Arabidopsis thaliana Tubulin beta-1 chain (TUBB1)

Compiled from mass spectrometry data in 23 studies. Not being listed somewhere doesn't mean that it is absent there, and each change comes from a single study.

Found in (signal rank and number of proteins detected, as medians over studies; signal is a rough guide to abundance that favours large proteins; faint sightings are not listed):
* mature pollen | #1000 of 3700 (1 study)
* seedling | #1500 of 5000 (9 studies, middle half 1200 to 2500)
* cell suspension culture | #1700 of 4800 (1 study)
* root | #2200 of 6600 (5 studies, 1700 to 4600)
* cultured cells | #3200 of 5100 (2 studies, 2000 to 4400)
* whole plant | #4200 of 7700 (2 studies, 2200 to 6200)
* shoot | #3800 of 6100 (2 studies, 3300 to 4400)

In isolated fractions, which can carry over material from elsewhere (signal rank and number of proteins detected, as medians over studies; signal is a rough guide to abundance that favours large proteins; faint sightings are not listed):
* cultured cells, clathrin-coated vesicles | #200 of 3400 (1 study)
* cell suspension culture, soluble fraction | #1500 of 6000 (1 study)

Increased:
* G. diazotrophicus PAL5 volatiles (21 days) vs no volatiles, in roots of Arabidopsis thaliana seedlings: 1.6x (n=3)
* nitrogen starvation vs control with nitrogen, in Arabidopsis thaliana Col-0 plants: 3.1x (n=4)
* nitrogen starvation vs control with nitrogen, in atg5 knockout, in Arabidopsis thaliana plants: 2.1x (n=4)
* nitrogen starvation vs control with nitrogen, in atg8 nine-gene mutant, in Arabidopsis thaliana plants: 1.9x (n=4)

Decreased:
* ciaf1-1 mutant vs wild type Col-0, in leaves of mature rosette of Arabidopsis thaliana: 1.6x (n=2)
* 24 h white light vs 0 h (etiolated), in whole seedlings of Arabidopsis thaliana Col-0 grown 3 days in the dark: 3.7x (n=3)
* 48 h white light vs 0 h (etiolated), in whole seedlings of Arabidopsis thaliana Col-0 grown 3 days in the dark: 3.5x (n=3)
* 72 h white light vs 0 h (etiolated), in whole seedlings of Arabidopsis thaliana Col-0 grown 3 days in the dark: 2.8x (n=3)
* 96 h white light vs 0 h (etiolated), in whole seedlings of Arabidopsis thaliana Col-0 grown 3 days in the dark: 3.5x (n=3)
* light-grown vs dark-grown, in Arabidopsis thaliana cell suspension cultures: 1.5x (n=4)
* carbon starvation vs control with carbon, in atg5 knockout, in Arabidopsis thaliana plants: 2x (n=4)
* carbon starvation vs control with carbon, in atg7 knockout, in Arabidopsis thaliana plants: 1.9x (n=4)
* carbon starvation vs control with carbon, in atg8 nine-gene mutant, in Arabidopsis thaliana plants: 1.5x (n=4)